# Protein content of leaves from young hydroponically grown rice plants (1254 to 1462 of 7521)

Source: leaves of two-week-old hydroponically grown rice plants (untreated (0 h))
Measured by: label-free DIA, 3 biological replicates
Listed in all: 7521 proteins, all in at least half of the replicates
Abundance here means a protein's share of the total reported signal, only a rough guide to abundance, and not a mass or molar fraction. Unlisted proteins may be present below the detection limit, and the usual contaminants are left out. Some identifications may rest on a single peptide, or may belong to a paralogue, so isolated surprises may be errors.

tryptophan--tRNA ligase (OsJ_36387) — 0.014%
Aspartic proteinase oryzasin-1 (Os05g0567100) — 0.014%
CBS domain containing protein-like (Os09g0115500) — 0.014%
Gnk2-homologous domain-containing protein (OsJ_10340) — 0.014%
Os12g0405700 protein (Os12g0405700) — 0.014%
4-hydroxy-tetrahydrodipicolinate synthase (Os04g0254000) — 0.014%
H(+)-transporting two-sector ATPase (orfB) — 0.014%
Peptidyl-prolyl cis-trans isomerase (OsJ_01342) — 0.014%
Serine carboxypeptidase 1 (CBP1) — 0.014%
Os09g0548200 protein (Os09g0548200) — 0.014%
methionine S-methyltransferase (Os05g0105000) — 0.014%
non-reducing end alpha-L-arabinofuranosidase (Os11g0131900) — 0.014%
Dolichyl-diphosphooligosaccharide--protein glycosyltransferase 48 kDa subunit (OST48) — 0.014%
Glycosyltransferase (Os04g0206700) — 0.014%
Glutamyl-tRNA(Gln) amidotransferase subunit B, chloroplastic/mitochondrial (GATB) — 0.014%
4-coumarate--CoA ligase (Os03g0305100) — 0.014%
Importin beta 1 (Os05g0353400) — 0.014%
signal-recognition-particle GTPase (LOC_Os11g05560) — 0.014%
N-acyl-aliphatic-L-amino acid amidohydrolase (P0711H09.5) — 0.014%
NAD(P)H dehydrogenase (quinone) (Os10g0436800) — 0.014%
Os03g0332700 protein (Os03g0332700) — 0.014%
RuvB-like helicase (Os06g0186900) — 0.014%
Expansin-A4 (EXPA4) — 0.014%
Translational activator (B1377B10.19) — 0.014%
Acetyl-coenzyme A synthetase (Os04g0404800) — 0.014%
Small ribosomal subunit protein eS7 (RPS7) — 0.014%
Os03g0815400 protein (Os03g0815400) — 0.014%
50S ribosomal protein L31 (Os01g0633000) — 0.014%
Os05g0157200 protein (Os05g0157200) — 0.014%
DNA-binding protein GBP16 (Os05g0350500) — 0.014%
Receptor kinase (OSJNBb0033N16.4) — 0.014%
chitinase (Os01g0687400) — 0.014%
ATP synthase subunit beta (Os10g0355800) — 0.014%
ubiquitinyl hydrolase 1 (OsJ_36127) — 0.014%
Shaggy-related protein kinase GSK2 (GSK2/GSK1) — 0.013%
Methylthioribose kinase 2 (MTK2) — 0.013%
Spermidine hydroxycinnamoyltransferase 2 (Os12g0458100) — 0.013%
ATP-dependent Clp protease proteolytic subunit (clpP) — 0.013%
Succinate dehydrogenase subunit 5, mitochondrial (SDH5) — 0.013%
Os07g0187700 protein (Os07g0187700) — 0.013%
Trafficking protein particle complex subunit (P0524G08.123) — 0.013%
Histone-lysine N-methyltransferase EZ1 (EZ1) — 0.013%
serine--tRNA ligase (B1144D11.40-1) — 0.013%
60S ribosomal L28 protein (OJ1362_G11.15) — 0.013%
3-hydroxyisobutyryl-CoA hydrolase (Os01g0752200) — 0.013%
Aldose 1-epimerase (OsJ_30764) — 0.013%
Uncharacterized protein (OsJ_14340) — 0.013%
Delta-aminolevulinic acid dehydratase, chloroplastic (HEMB) — 0.013%
Os07g0243150 protein (Os07g0243150) — 0.013%
NADH-ubiquinone oxidoreductase 21kDa subunit N-terminal domain-containing protein (OsJ_27412) — 0.013%
Putative arabinogalactan protein (P0041E11.13) — 0.013%
Os01g0783500 protein (Os01g0783500) — 0.013%
4-hydroxy-4-methyl-2-oxoglutarate aldolase (Os01g0722800) — 0.013%
Os05g0508500 protein (Os05g0508500) — 0.013%
Os09g0542200 protein (Os09g0542200) — 0.013%
Expressed protein (OSJNBa0010D22.23) — 0.013%
Eukaryotic translation initiation factor 3 subunit H (Os04g0376500) — 0.013%
Pyruvate kinase (Os10g0571200) — 0.013%
Os12g0548700 protein (Os12g0548700) — 0.013%
Os07g0420700 protein (Os07g0420700) — 0.013%
Os02g0773300 protein (Os02g0773300) — 0.013%
Os06g0115100 protein (Os06g0115100) — 0.013%
Alanine--tRNA ligase, chloroplastic/mitochondrial (Os06g0245800) — 0.013%
Os02g0821800 protein (Os02g0821800) — 0.013%
Expansin-B3 (EXPB3) — 0.013%
Os01g0338000 protein (Os01g0338000) — 0.013%
Os09g0454600 protein (Os09g0454600) — 0.013%
Os01g0210600 protein (Os01g0210600) — 0.013%
Os03g0277600 protein (Os03g0277600) — 0.013%
Os10g0416100 protein (Os10g0416100) — 0.013%
Latex-abundant protein (Os05g0496500) — 0.013%
3-glucanase (OsJ_23232) — 0.013%
Os05g0533800 protein (Os05g0533800) — 0.013%
Os03g0852700 protein (Os03g0852700) — 0.013%
Os08g0169300 protein (Os08g0169300) — 0.013%
Eukaryotic translation initiation factor 3 subunit L (Os05g0227700) — 0.013%
ornithine carbamoyltransferase (OsJ_08078) — 0.013%
Dihydrolipoamide acetyltransferase component of pyruvate dehydrogenase complex (Os01g0314100) — 0.013%
Carboxymethylenebutenolidase homolog (OsJ_18630) — 0.013%
Carboxypeptidase (Os06g0186400) — 0.013%
33 kDa secretory protein (Os05g0112800) — 0.013%
Os06g0720400 protein (Os06g0720400) — 0.013%
Nucleoid DNA binding protein (OSJNBa0040D23.17) — 0.013%
Os02g0787300 protein (Os02g0787300) — 0.013%
Peptidyl-prolyl cis-trans isomerase (OsJ_13578) — 0.013%
NADH dehydrogenase [ubiquinone] iron-sulfur protein 4, mitochondrial (Os07g0585800) — 0.013%
OSJNBa0089N06.22 protein (Os04g0630400) — 0.013%
Uncharacterized protein (OsJ_03583) — 0.013%
fructose-bisphosphatase (A7J2C3) — 0.013%
ATP phosphoribosyltransferase, chloroplastic (Os03g0134300) — 0.013%
Os03g0408300 protein (OSJNBa0030J19.9) — 0.013%
Uncharacterized protein (OsJ_22093) — 0.013%
Os04g0127300 protein (Os04g0127300) — 0.013%
Os02g0167700 protein (Os02g0167700) — 0.013%
OSJNBa0081L15.5 protein (Os04g0483500) — 0.013%
40S ribosomal protein S25 (Os08g0559200) — 0.013%
Inositol-1-monophosphatase (Os02g0169900) — 0.013%
alanine--tRNA ligase (OSJNBb0022I16.5) — 0.013%
Probable protein phosphatase 2C 62 (Os07g0507000) — 0.013%
Os03g0718800 protein (B1377B10.1) — 0.013%
Os07g0158300 protein (Os07g0158300) — 0.013%
Ras-related protein RIC1 (RIC1) — 0.013%
Os01g0151200 protein (Os01g0151200) — 0.013%
Sec-independent protein translocase protein TATA, chloroplastic (TATA) — 0.013%
4-coumarate--CoA ligase 4 (4CL4) — 0.013%
alpha-glucosidase (B1153E06.13-1) — 0.013%
Os03g0836200 protein (Os03g0836200) — 0.013%
Os02g0622400 protein (Os02g0622400) — 0.013%
Os12g0226700 protein (Os12g0226700) — 0.013%
Mitogen-activated protein kinase 6 (MPK6) — 0.013%
Cytochrome (Os10g0518200) — 0.013%
CCT-beta (OsJ_11750) — 0.013%
Adenylyl cyclase-associated protein (LOC_Os03g51250) — 0.013%
Os09g0297100 protein (Os09g0297100) — 0.013%
Actin-related protein 4 (ARP4) — 0.013%
Uncharacterized protein (OsJ_07384) — 0.013%
6-phosphogluconate dehydrogenase, decarboxylating (OsJ_33909) — 0.013%
Os03g0606200 protein (Os03g0606200) — 0.013%
Os09g0530000 protein (Os09g0530000) — 0.013%
Os12g0605400 protein (Os12g0605400) — 0.013%
Os01g0763000 protein (Os01g0763000) — 0.013%
Os12g0482700 protein (Os12g0482700) — 0.013%
Os12g0515400 protein (Os12g0515400) — 0.013%
Probable adenylate kinase 2, chloroplastic (Os08g0109300) — 0.013%
Os03g0840900 protein (Os03g0840900) — 0.013%
Os08g0224900 protein (Os08g0224900) — 0.013%
glutamate--tRNA ligase (Os10g0369000) — 0.013%
OSJNBa0064H22.4 protein (Os04g0447600) — 0.013%
Short chain dehydrogenase/reductase (OsJ_21836) — 0.013%
Os08g0504500 protein (Os08g0504500) — 0.013%
Lon protease homolog 2, peroxisomal (Os09g0533400) — 0.013%
pyridoxal kinase (Os12g0600400) — 0.013%
Heme oxygenase 1, chloroplastic (HO1) — 0.012%
Proteasome subunit alpha type-7-A (Os08g0548900) — 0.012%
Heat shock protein dnaJ (Os02g0804500) — 0.012%
Hypersensitive-induced response protein-like protein 1 (HIRL1) — 0.012%
NADH dehydrogenase [ubiquinone] 1 beta subcomplex subunit 7 (Os03g0129900) — 0.012%
Probable apyrase 3 (APY3) — 0.012%
Hexokinase-5 (HXK5) — 0.012%
Large ribosomal subunit protein uL16c (rpl16) — 0.012%
Malic enzyme (OJ1457_D07.117) — 0.012%
Large ribosomal subunit protein bL27c (RPL27) — 0.012%
Probable aquaporin PIP2-1 (PIP2-1) — 0.012%
Ferredoxin-thioredoxin reductase (Os02g0638300) — 0.012%
DNA damage-binding protein 1 (DBB1) — 0.012%
Os07g0657200 protein (Os07g0657200) — 0.012%
Peroxiredoxin-2E-1, chloroplastic (PRXIIE-1) — 0.012%
phosphoribosylformylglycinamidine cyclo-ligase (OsJ_13230) — 0.012%
Photosystem II reaction center protein L (psbL) — 0.012%
Beta-glucosidase 7 (BGLU7) — 0.012%
Os03g0310400 protein (Os03g0310400) — 0.012%
CCT-beta (OsJ_19499) — 0.012%
Beta-D-xylosidase (Os02g0752200) — 0.012%
histidine--tRNA ligase (Os05g0150900) — 0.012%
Cytochrome b-c1 complex subunit 6 (Os11g0162200) — 0.012%
Actin-1 (ACT1) — 0.012%
Coatomer subunit epsilon-1 (COPE1) — 0.012%
40S ribosomal protein S6 (P0594D10.135) — 0.012%
Os08g0190200 protein (Os08g0190200) — 0.012%
Ferredoxin (Os04g0412200) — 0.012%
OSJNBa0085I10.16 protein (Os04g0611200) — 0.012%
Expansin-A2 (EXPA2) — 0.012%
Probable methionine--tRNA ligase (Os06g0508700) — 0.012%
glycine--tRNA ligase (Os08g0538000) — 0.012%
Uncharacterized protein (OsJ_19271) — 0.012%
Glucose-6-phosphate 1-dehydrogenase (Os03g0318500) — 0.012%
Os09g0517000 protein (Os09g0517000) — 0.012%
Uncharacterized protein (OsJ_05303) — 0.012%
UMP-CMP kinase 3 (URA6) — 0.012%
Os09g0535900 protein (Os09g0535900) — 0.012%
ATP-dependent 6-phosphofructokinase (PFK) — 0.012%
Dehydrin DHN1 (DHN1) — 0.012%
Acyl-CoA-binding domain-containing protein 6 (ACBP6) — 0.012%
Methylcrotonoyl-CoA carboxylase subunit alpha, mitochondrial (MCCA) — 0.012%
Uncharacterized protein (OsJ_16196) — 0.012%
Os03g0126000 protein (Os03g0126000) — 0.012%
Large ribosomal subunit protein eL30 (RPL30) — 0.012%
Os01g0102700 protein (Os01g0102700) — 0.012%
Large ribosomal subunit protein bL33c (rpl33) — 0.012%
TOG domain-containing protein (OsJ_05362) — 0.012%
Os12g0568800 protein (Os12g0568800) — 0.012%
DM2 domain-containing protein (OSJNBb0048A17.21) — 0.012%
Cytochrome P450-like (Os01g0627500) — 0.012%
Os10g0456100 protein (Os10g0456100) — 0.012%
Hypersensitive-induced response protein 1 (HIR1) — 0.012%
Os01g0749200 protein (Os01g0749200) — 0.012%
OSJNBa0086O06.22 protein (Os04g0591000) — 0.012%
SelT-like protein (OsJ_18854) — 0.012%
Os12g0560100 protein (Os12g0560100) — 0.012%
Os02g0110200 protein (Os02g0110200) — 0.012%
Os04g0663100 protein (Os04g0663100) — 0.012%
26S proteasome regulatory particle triple-A ATPase subunit6 (Os02g0205300) — 0.012%
Dirigent protein (OsJ_25326) — 0.012%
NADH-ubiquinone oxidoreductase, putative, expressed (LOC_Os10g42540) — 0.012%
acid phosphatase (Os08g0557400) — 0.012%
Probable aldehyde oxidase 2 (Os03g0790900) — 0.012%
Transmembrane 9 superfamily member (Os02g0797700) — 0.012%
Small ribosomal subunit protein uS15z (Os08g0117200) — 0.012%
SAP-like protein BP-73 (BP-73) — 0.012%
Glucose-6-phosphate isomerase (Os09g0465600) — 0.012%
Germin-like protein 3-7 (GER7) — 0.012%
Aspergillus nuclease S1 (Os01g0128200) — 0.012%
glycerophosphodiester phosphodiesterase (Os08g0503200) — 0.012%
Os02g0106966 protein (Os02g0106966) — 0.012%
Small ribosomal subunit protein uS7cz/uS7cy (rps7-A) — 0.012%
Os09g0552600 protein (Os09g0552600) — 0.012%
NADPH-dependent retinol dehydrogenase/reductase (Os09g0133200) — 0.012%
Probable polyribonucleotide nucleotidyltransferase 1, chloroplastic (PNP1) — 0.012%
Diphosphomevalonate decarboxylase (OsJ_05052) — 0.012%